== Proteins of sterile heparinized whole mouse blood (rows 1–219 of 658) ==

Whole blood from mice was collected with heparin as an anticoagulant and analysed without separating cells from plasma. It represents the blood meal fed to fleas, and served as a reference for host-derived proteins in flea gut contents and in Yersinia pestis aggregates formed in the flea.

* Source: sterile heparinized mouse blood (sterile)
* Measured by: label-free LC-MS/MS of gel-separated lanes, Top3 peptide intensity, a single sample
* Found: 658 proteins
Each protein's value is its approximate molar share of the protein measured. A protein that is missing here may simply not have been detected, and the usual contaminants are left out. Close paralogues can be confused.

1. Hbb-b1 Hemoglobin subunit beta-1 [490000 ppm]
2. Hba Hemoglobin subunit alpha [270000 ppm]
3. Hbb-b2 Hemoglobin subunit beta-2 [120000 ppm]
4. Alb Albumin [47000 ppm]
5. Myh9 Myosin-9 [5800 ppm]
6. Ca2 Carbonic anhydrase 2 [5300 ppm]
7. Tf Serotransferrin [3800 ppm]
8. Serpina1c Alpha-1-antitrypsin 1-3 [3400 ppm]
9. Prdx2 Peroxiredoxin-2 [2900 ppm]
10. Serpina3k Serine protease inhibitor A3K [2600 ppm]
11. Ca1 Carbonic anhydrase 1 [2600 ppm]
12. Pzp Pregnancy zone protein [2200 ppm]
13. Apoa1 Apolipoprotein A-I [1700 ppm]
14. Slc4a1 Band 3 anion transport protein [1700 ppm]
15. Fga Fibrinogen alpha chain [1200 ppm]
16. Actb Actin, cytoplasmic 1 [1100 ppm]
17. Ces1c Carboxylesterase 1C [1000 ppm]
18. Blvrb Flavin reductase (NADPH) [1000 ppm]
19. Fgb Fibrinogen beta chain [960 ppm]
20. Fgg Fibrinogen gamma chain [950 ppm]
21. Serpina1b Alpha-1-antitrypsin 1-2 [850 ppm]
22. Mug1 Murinoglobulin-1 [730 ppm]
23. Hpx Hemopexin [670 ppm]
24. Ahsg Alpha-2-HS-glycoprotein [650 ppm]
25. Ttr Transthyretin [630 ppm]
26. Uba52 Ubiquitin-ribosomal protein eL40 fusion protein [500 ppm]
27. C3 Complement C3 [500 ppm]
28. Bpgm Bisphosphoglycerate mutase [500 ppm]
29. Gapdh Glyceraldehyde-3-phosphate dehydrogenase [480 ppm]
30. Ube2v2 Ubiquitin-conjugating enzyme E2 variant 2 [430 ppm]
31. Ighg1 Ig gamma-1 chain C region, membrane-bound form [430 ppm]
32. F2 Prothrombin [360 ppm]
33. Cct2 T-complex protein 1 subunit beta [360 ppm]
34. Kng1 Kininogen-1 [350 ppm]
35. Gpx1 Glutathione peroxidase 1 [330 ppm]
36. Apoa4 Apolipoprotein A-IV [310 ppm]
37. H2-Q10 H-2 class I histocompatibility antigen, Q10 alpha chain [280 ppm]
38. Gc Vitamin D-binding protein [280 ppm]
39. Spta1 Spectrin alpha chain, erythrocytic 1 [280 ppm]
40. Serpinc1 Antithrombin-III [280 ppm]
41. Sptb Spectrin beta chain, erythrocytic [270 ppm]
42. Vcp Transitional endoplasmic reticulum ATPase [240 ppm]
43. Actc1 Actin, alpha cardiac muscle 1 [240 ppm]
44. Ldha L-lactate dehydrogenase A chain [230 ppm]
45. Hspa8 Heat shock cognate 71 kDa protein [230 ppm]
46. Ank1 Ankyrin-1 [220 ppm]
47. Epb41 Protein 4.1 [220 ppm]
48. Prdx1 Peroxiredoxin-1 [200 ppm]
49. Actbl2 Beta-actin-like protein 2 [200 ppm]
50. Aqp1 Aquaporin-1 [200 ppm]
51. Cct4 T-complex protein 1 subunit delta [190 ppm]
52. Eef1a1 Elongation factor 1-alpha 1 [190 ppm]
53. Aldh1a1 Aldehyde dehydrogenase 1A1 [190 ppm]
54. Gda Guanine deaminase [180 ppm]
55. Hbb-bh1 Hemoglobin subunit beta-H1 [180 ppm]
56. Plg Plasminogen [170 ppm]
57. Ran GTP-binding nuclear protein Ran [160 ppm]
58. Serpinf2 Alpha-2-antiplasmin [160 ppm]
59. Epb42 Protein 4.2 [160 ppm]
60. Psma7 Proteasome subunit alpha type-7 [160 ppm]
61. Cp Ceruloplasmin [160 ppm]
62. Cat Catalase [150 ppm]
63. Apoe Apolipoprotein E [140 ppm]
64. Eno1 Alpha-enolase [140 ppm]
65. Apoh Beta-2-glycoprotein 1 [140 ppm]
66. Fn1 Fibronectin [140 ppm]
67. Ppia Peptidyl-prolyl cis-trans isomerase A [140 ppm]
68. Gsn Gelsolin [130 ppm]
69. Aldoa Fructose-bisphosphate aldolase A [130 ppm]
70. Serpina6 Corticosteroid-binding globulin [130 ppm]
71. Vtn Vitronectin [120 ppm]
72. Psmc1 26S proteasome regulatory subunit 4 [120 ppm]
73. C4b Complement C4-B [110 ppm]
74. Cfh Complement factor H [110 ppm]
75. Dhrs11 Dehydrogenase/reductase SDR family member 11 [110 ppm]
76. Apeh Acylamino-acid-releasing enzyme [110 ppm]
77. Uba1 Ubiquitin-like modifier-activating enzyme 1 [110 ppm]
78. Itih2 Inter-alpha-trypsin inhibitor heavy chain H2 [100 ppm]
79. Acp1 Low molecular weight phosphotyrosine protein phosphatase [100 ppm]
80. Hbb-y Hemoglobin subunit epsilon-Y2 [100 ppm]
81. Cdc42 Cell division control protein 42 homolog [99 ppm]
82. Hrg Histidine-rich glycoprotein [98 ppm]
83. Txn Thioredoxin [98 ppm]
84. Apob Apolipoprotein B-100 [97 ppm]
85. Itih4 Inter alpha-trypsin inhibitor, heavy chain 4 [87 ppm]
86. Stom Stomatin [86 ppm]
87. Serping1 Plasma protease C1 inhibitor [84 ppm]
88. Snca Alpha-synuclein [84 ppm]
89. Cfb Complement factor B [84 ppm]
90. Eif5a Eukaryotic translation initiation factor 5A-1 [83 ppm]
91. Nme1 Nucleoside diphosphate kinase A [83 ppm]
92. Mpp1 55 kDa erythrocyte membrane protein [82 ppm]
93. Bsg Basigin [81 ppm]
94. Prdx6 Peroxiredoxin-6 [79 ppm]
95. Pon1 Serum paraoxonase/arylesterase 1 [79 ppm]
96. Ambp Protein AMBP [78 ppm]
97. Arhgdia Rho GDP-dissociation inhibitor 1 [76 ppm]
98. Esd S-formylglutathione hydrolase [75 ppm]
99. C4bpa C4b-binding protein [74 ppm]
100. Pgk1 Phosphoglycerate kinase 1 [71 ppm]
101. Pebp1 Phosphatidylethanolamine-binding protein 1 [70 ppm]
102. Mup1 Major urinary protein 1 [69 ppm]
103. Atic Bifunctional purine biosynthesis protein ATIC [68 ppm]
104. Tpi1 Triosephosphate isomerase [68 ppm]
105. Rbp4 Retinol-binding protein 4 [67 ppm]
106. H2ac20 Histone H2A type 2-C [66 ppm]
107. Gclm Glutamate--cysteine ligase regulatory subunit [66 ppm]
108. Tln1 Talin-1 [64 ppm]
109. Yars1 Tyrosine--tRNA ligase, cytoplasmic [63 ppm]
110. Afm Afamin [62 ppm]
111. Serpind1 Heparin cofactor 2 [61 ppm]
112. Itih1 Inter-alpha-trypsin inhibitor heavy chain H1 [60 ppm]
113. Klkb1 Plasma kallikrein [60 ppm]
114. B2m Beta-2-microglobulin [60 ppm]
115. Ahcy Adenosylhomocysteinase [59 ppm]
116. Cpn2 Carboxypeptidase N subunit 2 [59 ppm]
117. Egfr Epidermal growth factor receptor [59 ppm]
118. Gypc Glycophorin-C [58 ppm]
119. Fetub Fetuin-B [58 ppm]
120. Tkt Transketolase [57 ppm]
121. Usp15 Ubiquitin carboxyl-terminal hydrolase 15 [57 ppm]
122. Sod1 Superoxide dismutase [Cu-Zn] [57 ppm]
123. Ranbp1 Ran-specific GTPase-activating protein [57 ppm]
124. Cfl1 Cofilin-1 [55 ppm]
125. Mthfd1 C-1-tetrahydrofolate synthase, cytoplasmic [54 ppm]
126. Serpina1d Alpha-1-antitrypsin 1-4 [54 ppm]
127. Cfi Complement factor I [53 ppm]
128. Ywhaz 14-3-3 protein zeta/delta [52 ppm]
129. Inhca Inhibitor of carbonic anhydrase [52 ppm]
130. H4c1 Histone H4 [52 ppm]
131. Mdh1 Malate dehydrogenase, cytoplasmic [51 ppm]
132. Add1 Alpha-adducin [51 ppm]
133. Carhsp1 Calcium-regulated heat stable protein 1 [51 ppm]
134. Thbs1 Thrombospondin-1 [50 ppm]
135. Igkc Immunoglobulin kappa constant [50 ppm]
136. Ighm Immunoglobulin heavy constant mu [50 ppm]
137. Selenbp1 Methanethiol oxidase [49 ppm]
138. H3c2 Histone H3.2 [48 ppm]
139. Adsl Adenylosuccinate lyase [48 ppm]
140. Pf4 Platelet factor 4 [47 ppm]
141. Gpld1 Phosphatidylinositol-glycan-specific phospholipase D [47 ppm]
142. Psma6 Proteasome subunit alpha type-6 [47 ppm]
143. Pkm Pyruvate kinase PKM [46 ppm]
144. Gstp1 Glutathione S-transferase P 1 [46 ppm]
145. Gdi2 Rab GDP dissociation inhibitor beta [45 ppm]
146. Rdx Radixin [45 ppm]
147. Tuba4a Tubulin alpha-4A chain [45 ppm]
148. Kpnb1 Importin subunit beta-1 [45 ppm]
149. Ptpa Serine/threonine-protein phosphatase 2A activator [44 ppm]
150. Pklr Pyruvate kinase PKLR [43 ppm]
151. Fbln1 Fibulin-1 [43 ppm]
152. Tuba1a Tubulin alpha-1A chain [43 ppm]
153. Pnp Purine nucleoside phosphorylase [42 ppm]
154. Slc43a1 Large neutral amino acids transporter small subunit 3 [41 ppm]
155. P06330 Ig heavy chain V region AC38 205.12 [41 ppm]
156. Psmb5 Proteasome subunit beta type-5 [41 ppm]
157. Hspa4 Heat shock 70 kDa protein 4 [41 ppm]
158. Alad Delta-aminolevulinic acid dehydratase [40 ppm]
159. Psma3 Proteasome subunit alpha type-3 [40 ppm]
160. Usp14 Ubiquitin carboxyl-terminal hydrolase 14 [40 ppm]
161. Dmtn Dematin [40 ppm]
162. Psmd11 26S proteasome non-ATPase regulatory subunit 11 [40 ppm]
163. Rhag Ammonium transporter Rh type A [40 ppm]
164. Pnpo Pyridoxine-5'-phosphate oxidase [39 ppm]
165. Vcl Vinculin [39 ppm]
166. Tubb4b Tubulin beta-4B chain [39 ppm]
167. C9 Complement component C9 [39 ppm]
168. Pfn1 Profilin-1 [38 ppm]
169. Clu Clusterin [38 ppm]
170. F12 Coagulation factor XII [37 ppm]
171. Ube2o (E3-independent) E2 ubiquitin-conjugating enzyme UBE2O [37 ppm]
172. Fermt3 Fermitin family homolog 3 [36 ppm]
173. Ighg2b Immunoglobulin heavy constant gamma 2B [36 ppm]
174. Eef2 Elongation factor 2 [35 ppm]
175. Fn3krp Ketosamine-3-kinase [35 ppm]
176. Psmd5 26S proteasome non-ATPase regulatory subunit 5 [35 ppm]
177. Psma1 Proteasome subunit alpha type-1 [35 ppm]
178. Psmb2 Proteasome subunit beta type-2 [35 ppm]
179. Psmc5 26S proteasome regulatory subunit 8 [35 ppm]
180. Orm1 Alpha-1-acid glycoprotein 1 [34 ppm]
181. Park7 Parkinson disease protein 7 homolog [34 ppm]
182. Slc16a1 Monocarboxylate transporter 1 [34 ppm]
183. Gclc Glutamate--cysteine ligase catalytic subunit [33 ppm]
184. Hagh Hydroxyacylglutathione hydrolase, mitochondrial [33 ppm]
185. F10 Coagulation factor X [33 ppm]
186. Itih3 Inter-alpha-trypsin inhibitor heavy chain H3 [33 ppm]
187. Psmd2 26S proteasome non-ATPase regulatory subunit 2 [32 ppm]
188. Glo1 Lactoylglutathione lyase [32 ppm]
189. Gpi Glucose-6-phosphate isomerase [32 ppm]
190. Nme2 Nucleoside diphosphate kinase B [31 ppm]
191. Hsp90aa1 Heat shock protein HSP 90-alpha [31 ppm]
192. Ube2n Ubiquitin-conjugating enzyme E2 N [30 ppm]
193. Add2 Beta-adducin [30 ppm]
194. P01631 Ig kappa chain V-II region 26-10 [30 ppm]
195. Hint1 Adenosine 5'-monophosphoramidase HINT1 [30 ppm]
196. Flna Filamin-A [30 ppm]
197. Psmd13 26S proteasome non-ATPase regulatory subunit 13 [30 ppm]
198. P03987 Ig gamma-3 chain C region [29 ppm]
199. Psmb3 Proteasome subunit beta type-3 [29 ppm]
200. Tpm3 Tropomyosin alpha-3 chain [28 ppm]
201. Capn1 Calpain-1 catalytic subunit [28 ppm]
202. Psmd9 26S proteasome non-ATPase regulatory subunit 9 [28 ppm]
203. Rpia Ribose-5-phosphate isomerase [28 ppm]
204. Tpp2 Tripeptidyl-peptidase 2 [28 ppm]
205. Pgp Glycerol-3-phosphate phosphatase [28 ppm]
206. Tgm2 Protein-glutamine gamma-glutamyltransferase 2 [28 ppm]
207. Ppp2r1a Serine/threonine-protein phosphatase 2A 65 kDa regulatory subunit A alpha isoform [28 ppm]
208. Psmb4 Proteasome subunit beta type-4 [27 ppm]
209. Psmd1 26S proteasome non-ATPase regulatory subunit 1 [27 ppm]
210. Psma5 Proteasome subunit alpha type-5 [27 ppm]
211. Rac1 Ras-related C3 botulinum toxin substrate 1 [27 ppm]
212. Rap1b Ras-related protein Rap-1b [27 ppm]
213. Actn1 Alpha-actinin-1 [27 ppm]
214. Usp5 Ubiquitin carboxyl-terminal hydrolase 5 [26 ppm]
215. Serpina10 Protein Z-dependent protease inhibitor [26 ppm]
216. Pgd 6-phosphogluconate dehydrogenase, decarboxylating [26 ppm]
217. Cand1 Cullin-associated NEDD8-dissociated protein 1 [26 ppm]
218. Cpn1 Carboxypeptidase N catalytic chain [26 ppm]
219. Urod Uroporphyrinogen decarboxylase [26 ppm]

Hemoglobin alpha and beta chains dominate, as expected for whole blood, followed by albumin and other plasma proteins. Red cell proteins such as carbonic anhydrases, peroxiredoxin-2, band 3, bisphosphoglycerate mutase and erythrocyte spectrins are also prominent.